# Equus caballus 5-formyltetrahydrofolate cyclo-ligase (MTHFS)

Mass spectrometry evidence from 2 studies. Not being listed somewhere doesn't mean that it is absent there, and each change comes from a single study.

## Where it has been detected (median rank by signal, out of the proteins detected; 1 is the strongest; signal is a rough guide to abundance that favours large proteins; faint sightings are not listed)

- articular cartilage — no. 1500 of 3000 (1 study)
- superficial digital flexor tendon — no. 2800 of 4600 (1 study)
- common digital extensor tendon — no. 2600 of 3800 (1 study)